**Galactokinase (gal1) in Schizosaccharomyces pombe**

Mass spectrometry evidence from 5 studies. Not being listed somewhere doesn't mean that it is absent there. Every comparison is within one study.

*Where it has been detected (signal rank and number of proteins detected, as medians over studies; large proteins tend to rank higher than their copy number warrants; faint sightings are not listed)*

  cultured cells: rank 1500 of 2400 (3 studies, 1500 to 2000)

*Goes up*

  thiamine (3 h, slp1 repression) vs no thiamine (3 h) [fission yeast p41-nmt1:slp1 cells grown in EMM]: 3.9x (n=4)
  thiamine (4 h, slp1 repression) vs 0 h [fission yeast p41-nmt1:slp1 cells grown in EMM]: 6.1x (n=4)
  thiamine (5 h, slp1 repression) vs 0 h [fission yeast p41-nmt1:slp1 cells grown in EMM]: 7.1x (n=4)
  thiamine (6 h, slp1 repression) vs 0 h [fission yeast p41-nmt1:slp1 cells grown in EMM]: 7.4x (n=4)
  phosphate-free medium for 4 h vs before starvation [Schizosaccharomyces pombe whole-cell lysates]: 1.5x
  phosphate-free medium for 8 h vs before starvation [Schizosaccharomyces pombe whole-cell lysates]: 1.8x
  phosphate-free medium for 12 h vs before starvation [Schizosaccharomyces pombe whole-cell lysates]: 1.7x
  phosphate-free medium for 24 h vs before starvation [Schizosaccharomyces pombe whole-cell lysates]: 1.4x
  phosphate starvation for 12 h vs phosphate-replete medium [culture medium of Schizosaccharomyces pombe cells grown in defined synthetic medium for 12 h]: 3.8x (n=3)